## Pogo transposable element derived with ZNF domain (POGZ), Sus scrofa

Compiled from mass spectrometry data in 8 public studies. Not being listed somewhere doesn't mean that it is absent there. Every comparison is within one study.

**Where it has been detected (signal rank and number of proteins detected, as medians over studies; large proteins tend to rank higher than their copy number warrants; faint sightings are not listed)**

granulosa cells	no. 850 of 3700 (2 studies, 720 to 980)
pancreatic ductal organoids	no. 4200 of 8300 (1 study)
lung	no. 3700 of 6100 (1 study)
longissimus dorsi muscle	no. 3400 of 5100 (1 study)
pancreas	no. 3900 of 6500 (2 studies, 3200 to 4600)
anterior pituitary cells	no. 4400 of 6400 (1 study)